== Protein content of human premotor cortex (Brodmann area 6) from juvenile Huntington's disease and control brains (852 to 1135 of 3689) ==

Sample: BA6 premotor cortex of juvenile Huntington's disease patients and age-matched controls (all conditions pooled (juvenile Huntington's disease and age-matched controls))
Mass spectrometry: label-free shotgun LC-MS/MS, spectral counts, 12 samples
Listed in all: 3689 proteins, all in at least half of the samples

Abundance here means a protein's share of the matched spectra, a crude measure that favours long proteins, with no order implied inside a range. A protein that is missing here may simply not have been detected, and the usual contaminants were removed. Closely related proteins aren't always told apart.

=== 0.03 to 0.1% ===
ABI2 Abl interactor 2
ACAA1 3-ketoacyl-CoA thiolase, peroxisomal
ARL6IP5 PRA1 family protein 3
ARPC3 Actin-related protein 2/3 complex subunit 3
AUH Methylglutaconyl-CoA hydratase, mitochondrial
BCAP31 B-cell receptor-associated protein 31
CALB2 Calretinin
CALU Calumenin
CAMKK2 Calcium/calmodulin-dependent protein kinase kinase 2
CD9 CD9 antigen
CD99L2 CD99 antigen-like protein 2
COL1A2 Collagen alpha-2(I) chain
COPS3 COP9 signalosome complex subunit 3
COX6C Cytochrome c oxidase subunit 6C
CPLX2 Complexin-2
CRYL1 Lambda-crystallin homolog
DDX3X ATP-dependent RNA helicase DDX3X
DLG3 Disks large homolog 3
DNAJA2 DnaJ homolog subfamily A member 2
DPYSL2 Dihydropyrimidinase-related protein 2
DYNC1I2 Cytoplasmic dynein 1 intermediate chain 2
ECH1 Delta(3,5)-Delta(2,4)-dienoyl-CoA isomerase, mitochondrial
EEF1D Elongation factor 1-delta
ENDOD1 Endonuclease domain-containing 1 protein
EPHA4 Ephrin type-A receptor 4
ESYT2 Extended synaptotagmin-2
ETFDH Electron transfer flavoprotein-ubiquinone oxidoreductase, mitochondrial
FAHD2A Oxaloacetate tautomerase FAHD2A, mitochondrial
GDAP1L1 Ganglioside-induced differentiation-associated protein 1-like 1
GNB2 Guanine nucleotide-binding protein G(I)/G(S)/G(T) subunit beta-2
GNG7 Guanine nucleotide-binding protein G(I)/G(S)/G(O) subunit gamma-7
GPD1L Glycerol-3-phosphate dehydrogenase 1-like protein
HDLBP High density lipoprotein binding protein (Vigilin), isoform CRA_a
HPCA Neuron-specific calcium-binding protein hippocalcin
HRAS GTPase HRas
IDH1 Isocitrate dehydrogenase [NADP] cytoplasmic
IMPA1 Inositol monophosphatase 1
KIF5B Kinesin-1 heavy chain
MAPK3 Mitogen-activated protein kinase 3
MAT2B Methionine adenosyltransferase 2 subunit beta
MMUT Methylmalonyl-CoA mutase, mitochondrial
NAP1L4 Nucleosome assembly protein 1-like 4
NCS1 Neuronal calcium sensor 1
NDUFB5 NADH dehydrogenase [ubiquinone] 1 beta subcomplex subunit 5, mitochondrial
NECAP1 Adaptin ear-binding coat-associated protein 1
NIT2 Omega-amidase NIT2
NUDC Nuclear migration protein nudC
PGLS 6-phosphogluconolactonase
PIP4K2C Phosphatidylinositol 5-phosphate 4-kinase type-2 gamma
PLIN3 Perilipin-3
PPM1H Protein phosphatase 1H
PRELP Prolargin
PRKAR2A cAMP-dependent protein kinase type II-alpha regulatory subunit
PRKRA Interferon-inducible double-stranded RNA-dependent protein kinase activator A
PSMA5 Proteasome subunit alpha type-5
PSMC2 26S proteasome regulatory subunit 7
RAB35 Ras-related protein Rab-35
RAB3GAP2 Rab3 GTPase-activating protein non-catalytic subunit
RAB5A Ras-related protein Rab-5A
RALA Ras-related protein Ral-A
RPL17 Large ribosomal subunit protein uL22
RPL7 Large ribosomal subunit protein uL30
RPL7A Large ribosomal subunit protein eL8
RPLP2 Large ribosomal subunit protein P2
SCAMP1 Secretory carrier-associated membrane protein 1
SCG2 Secretogranin-2
SEC24C Protein transport protein Sec24C
SERBP1 SERPINE1 mRNA-binding protein 1
SFXN5 Sideroflexin-5
SGTA Small glutamine-rich tetratricopeptide repeat-containing protein alpha
TPD52L2 Tumor protein D54
TTYH1 Protein tweety homolog 1
TUBA4A Tubulin alpha-4A chain
UBE2V1 Ubiquitin-conjugating enzyme E2 variant 1
UQCRQ Cytochrome b-c1 complex subunit 8

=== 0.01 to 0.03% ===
ACOT9 Acyl-coenzyme A thioesterase 9, mitochondrial
ADAM22 Disintegrin and metalloproteinase domain-containing protein 22
ADAP1 Arf-GAP with dual PH domain-containing protein 1
AMER2 APC membrane recruitment protein 2
ANKFY1 Rabankyrin-5
ANXA1 Annexin A1
AP3M2 AP-3 complex subunit mu-2
APEH Acylamino-acid-releasing enzyme
APEX1 DNA repair nuclease/redox regulator APEX1
APPL1 DCC-interacting protein 13-alpha
ARFGEF3 Brefeldin A-inhibited guanine nucleotide-exchange protein 3
ARL3 ADP-ribosylation factor-like protein 3
ASAH1 Acid ceramidase
ASAP1 Arf-GAP with SH3 domain, ANK repeat and PH domain-containing protein 1
ASPA Aspartoacylase
ASRGL1 Isoaspartyl peptidase/L-asparaginase
ATCAY Caytaxin
ATP5MF ATP synthase F(0) complex subunit f, mitochondrial
ATP5MG ATP synthase F(0) complex subunit g, mitochondrial
ATP5PF ATP synthase peripheral stalk subunit F6, mitochondrial
BAG6 Large proline-rich protein BAG6
BCKDHA 2-oxoisovalerate dehydrogenase subunit alpha, mitochondrial
BRSK1 Serine/threonine-protein kinase BRSK1
CAMK1 Calcium/calmodulin-dependent protein kinase type 1
CAMSAP3 Calmodulin-regulated spectrin-associated protein 3
CAPN2 Calpain-2 catalytic subunit
CAPRIN1 Caprin-1
CD81 CD81 antigen
CDC42BPB Serine/threonine-protein kinase MRCK beta
CEP170 Centrosomal protein of 170 kDa
CHCHD3 MICOS complex subunit
CHCHD6 MICOS complex subunit
CKAP4 Cytoskeleton-associated protein 4
CLSTN1 Calsyntenin-1
CMAS N-acylneuraminate cytidylyltransferase
COMT Catechol O-methyltransferase
COPA Coatomer subunit alpha
COPS5 COP9 signalosome complex subunit 5
COPS6 COP9 signalosome complex subunit 6
COX5B Cytochrome c oxidase subunit 5B, mitochondrial
CRACDL CRACD-like protein
CST3 Cystatin-C
CSTB Cystatin-B
CTSB Cathepsin B
CUL1 Cullin-1
CYB5R1 NADH-cytochrome b5 reductase 1
CYRIA CYFIP-related Rac1 interactor A
DBT Lipoamide acyltransferase component of branched-chain alpha-keto acid dehydrogenase complex, mitochondrial
DDT D-dopachrome decarboxylase
DDX39B Spliceosome RNA helicase DDX39B
DDX6 Probable ATP-dependent RNA helicase DDX6
DNAJB1 DnaJ homolog subfamily B member 1
DNM2 Dynamin-2
DYNLL1 Dynein light chain 1, cytoplasmic
EIF2S1 Eukaryotic translation initiation factor 2 subunit 1
EIF2S3 Eukaryotic translation initiation factor 2 subunit 3
EIF3B Eukaryotic translation initiation factor 3 subunit B
EIF3J Eukaryotic translation initiation factor 3 subunit J
EIF4B Eukaryotic translation initiation factor 4B
EIF4E Eukaryotic translation initiation factor 4E
EIF4G2 Eukaryotic translation initiation factor 4 gamma 2
ELAVL4 ELAV-like protein
ELOC Elongin-C
ENSA Alpha-endosulfine
ERC2 ERC protein 2
ERO1A ERO1-like protein alpha
ERP29 Endoplasmic reticulum resident protein 29
FABP5 Fatty acid-binding protein 5
FAM162A Protein FAM162A
FECH Ferrochelatase, mitochondrial
FKBP3 Peptidyl-prolyl cis-trans isomerase FKBP3
FMNL2 Formin-like protein 2
FN3K Fructosamine-3-kinase
FN3KRP Ketosamine-3-kinase
FSD1 Fibronectin type III and SPRY domain-containing protein 1
G3BP2 Ras GTPase-activating protein-binding protein 2
GCLC Glutamate--cysteine ligase catalytic subunit
GLIPR2 Golgi-associated plant pathogenesis-related protein 1
GNA13 Guanine nucleotide-binding protein subunit alpha-13
GNG3 Guanine nucleotide-binding protein G(I)/G(S)/G(O) subunit gamma-3
GPD1 Glycerol-3-phosphate dehydrogenase [NAD(+)], cytoplasmic
GRB2 Growth factor receptor-bound protein 2
H1-0 Histone H1.0
HDGF Hepatoma-derived growth factor
HDHD2 Haloacid dehalogenase-like hydrolase domain-containing protein 2
HGS Hepatocyte growth factor-regulated tyrosine kinase substrate
HIBCH 3-hydroxyisobutyryl-CoA hydrolase, mitochondrial
HNRNPH3 Heterogeneous nuclear ribonucleoprotein H3
HNRNPUL2 Heterogeneous nuclear ribonucleoprotein U-like protein 2
HPCAL4 Hippocalcin-like protein 4
IGHA1 Immunoglobulin heavy constant alpha 1
IGHG2 Immunoglobulin heavy constant gamma 2
IGSF21 Immunoglobulin superfamily member 21
ITPKA Inositol-trisphosphate 3-kinase A
KARS1 Lysine--tRNA ligase
KCTD12 BTB/POZ domain-containing protein KCTD12
KIAA1549L UPF0606 protein KIAA1549L
LIN7A Protein lin-7 homolog A
MAP2K2 Dual specificity mitogen-activated protein kinase kinase 2
MAPRE1 Microtubule-associated protein RP/EB family member 1
MARK2 Non-specific serine/threonine protein kinase
MARS1 Methionine--tRNA ligase, cytoplasmic
MCCC2 Methylcrotonoyl-CoA carboxylase beta chain, mitochondrial
MECP2 Methyl-CpG-binding protein 2
MFF Mitochondrial fission factor
MINK1 Misshapen-like kinase 1
MTCL3 Microtubule cross-linking factor 3
MTX2 Metaxin-2
NADK2 NAD kinase 2, mitochondrial
NAP1L1 Nucleosome assembly protein 1-like 1
NCOA7 Nuclear receptor coactivator 7
NDUFA13 NADH dehydrogenase [ubiquinone] 1 alpha subcomplex subunit 13
NDUFA8 NADH dehydrogenase [ubiquinone] 1 alpha subcomplex subunit 8
NDUFB4 NADH dehydrogenase [ubiquinone] 1 beta subcomplex subunit 4
NDUFB6 NADH dehydrogenase [ubiquinone] 1 beta subcomplex subunit 6
NDUFB8 NADH dehydrogenase [ubiquinone] 1 beta subcomplex subunit 8, mitochondrial
NDUFS4 NADH dehydrogenase [ubiquinone] iron-sulfur protein 4, mitochondrial
NDUFS6 NADH dehydrogenase [ubiquinone] iron-sulfur protein 6, mitochondrial
NQO2 Ribosyldihydronicotinamide dehydrogenase [quinone]
NRBP1 Nuclear receptor-binding protein
ORM1 Alpha-1-acid glycoprotein 1
OSBP Oxysterol-binding protein 1
OSBPL1A Oxysterol-binding protein-related protein 1
OSBPL8 Oxysterol-binding protein-related protein 8
PA2G4 Proliferation-associated protein 2G4
PAK2 Serine/threonine-protein kinase PAK 2
PAK3 Serine/threonine-protein kinase PAK 3
PARP1 Poly [ADP-ribose] polymerase 1
PCYT2 Ethanolamine-phosphate cytidylyltransferase
PEX5L PEX5-related protein
PFN2 Profilin-2
PHYHIP Phytanoyl-CoA hydroxylase-interacting protein
PLCL1 Inactive phospholipase C-like protein 1
PPM1A Protein phosphatase 1A
PPP1R21 Protein phosphatase 1 regulatory subunit 21
PREPL Prolyl endopeptidase-like
PRKAR1A cAMP-dependent protein kinase type I-alpha regulatory subunit
PRKCSH Glucosidase 2 subunit beta
PRXL2A Peroxiredoxin-like 2A
PSMA6 Proteasome subunit alpha type-6
PSMB1 Proteasome subunit beta type-1
PSMB5 Proteasome subunit beta type-5
PSMC1 26S proteasome regulatory subunit 4
PSMC6 26S proteasome regulatory subunit 10B
PSMD7 26S proteasome non-ATPase regulatory subunit 7
PTGDS Prostaglandin-H2 D-isomerase
PTGES3 Prostaglandin E synthase 3
RAB3GAP1 Rab3 GTPase-activating protein catalytic subunit
RAB8B Ras-related protein Rab-8B
RAD23B UV excision repair protein RAD23 homolog B
RAP1GAP2 Rap1 GTPase-activating protein 2
RAP2A Ras-related protein Rap-2a
RAPGEF2 Rap guanine nucleotide exchange factor 2
RBMX RNA-binding motif protein, X chromosome
RCN1 Reticulocalbin-1
RCN2 Reticulocalbin-2
RELCH RAB11-binding protein RELCH
RPL10A Large ribosomal subunit protein uL1
RPL12 Large ribosomal subunit protein uL11
RPL13 Large ribosomal subunit protein eL13
RPL15 Large ribosomal subunit protein eL15
RPL8 Large ribosomal subunit protein uL2
RPS16 Small ribosomal subunit protein uS9
RPS2 Small ribosomal subunit protein uS5
RPS3A Small ribosomal subunit protein eS1
RPS8 Small ribosomal subunit protein eS8
RPS9 Small ribosomal subunit protein uS4
RPSA Small ribosomal subunit protein uS2
S100A1 Protein S100-A1
S100A13 Protein S100-A13
SEC31A Protein transport protein Sec31A
SEPTIN6 Septin-6
SERPINB6 Serpin B6
SH3BGRL Adapter SH3BGRL
SH3GL1 Endophilin-A2
SLC25A5 ADP/ATP translocase 2
SLC2A3 Solute carrier family 2, facilitated glucose transporter member 3
SLC30A3 Probable proton-coupled zinc antiporter SLC30A3
SLC44A2 Choline transporter-like protein 2
SLC8A1 Sodium/calcium exchanger 1
SNTA1 Alpha-1-syntrophin
SNX1 Sorting nexin-1
SNX3 Sorting nexin-3
SORBS2 Sorbin and SH3 domain-containing protein 2
SPTBN1 Spectrin beta chain, non-erythrocytic 1
SSB Lupus La protein
STAM Signal transducing adapter molecule 1
STOML2 Stomatin-like protein 2, mitochondrial
STX7 Syntaxin-7
SYNCRIP Heterogeneous nuclear ribonucleoprotein Q
TBC1D10B TBC1 domain family member 10B
TBC1D24 TBC1 domain family member 24
TBCA Tubulin-specific chaperone A
TBCB Tubulin-folding cofactor B
TFG Protein TFG
TIMM44 Mitochondrial import inner membrane translocase subunit TIM44
TMOD1 Tropomodulin-1
TNPO2 Transportin-2
TPP1 Tripeptidyl-peptidase 1
TPRG1L Tumor protein p63-regulated gene 1-like protein
TRIM2 Tripartite motif-containing protein 2
TRIM3 Tripartite motif-containing protein 3
TUBA8 Tubulin alpha-8 chain
UBE2L3 Ubiquitin-conjugating enzyme E2 L3
UQCRH Cytochrome b-c1 complex subunit 6, mitochondrial
VGF Neurosecretory protein VGF
VPS45 Vacuolar protein sorting-associated protein 45
XPO7 Exportin-7
ZC2HC1A Zinc finger C2HC domain-containing protein 1A